# CTHT_0048130 (HIG1 domain-containing protein), Chaetomium thermophilum

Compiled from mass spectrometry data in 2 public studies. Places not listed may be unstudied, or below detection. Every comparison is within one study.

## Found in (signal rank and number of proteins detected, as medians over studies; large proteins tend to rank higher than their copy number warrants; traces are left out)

  cultured cells; #2800 of 5000 (1 study)

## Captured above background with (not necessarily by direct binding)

  SND3-TwinStrep/CCDC47-FLAG pull-down vs wild-type control pull-down, in anti-FLAG pull-downs from Chaetomium thermophilum membranes: quantified only in SND3/CCDC47 IP (n=4)
  SND3-TwinStrep/CCDC47-FLAG pull-down vs wild-type control pull-down, both in the ribosome-pellet fraction, in ribosome-pellet fraction of anti-FLAG pull-downs from Chaetomium thermophilum membranes: quantified only in SND3/CCDC47 pellet (n=4)